Zea mays LOC100272844, Glutathione peroxidase

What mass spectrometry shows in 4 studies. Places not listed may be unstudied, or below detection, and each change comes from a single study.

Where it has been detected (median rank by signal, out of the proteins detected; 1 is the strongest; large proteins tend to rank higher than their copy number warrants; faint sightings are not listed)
leaf (Zea mays with Bipolaris maydis); no. 170 of 680 (1 study)
leaf; no. 280 of 1700 (1 study)
root; no. 2200 of 5200 (1 study)

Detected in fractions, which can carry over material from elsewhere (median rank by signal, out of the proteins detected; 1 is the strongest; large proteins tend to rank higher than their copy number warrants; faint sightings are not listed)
leaf, depleted of abundant proteins; no. 580 of 2100 (1 study)

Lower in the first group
leaves of drought-sensitive popcorn inbred line L61 (Zea mays var. everta); water stress vs well-watered: 1.7× (n=3)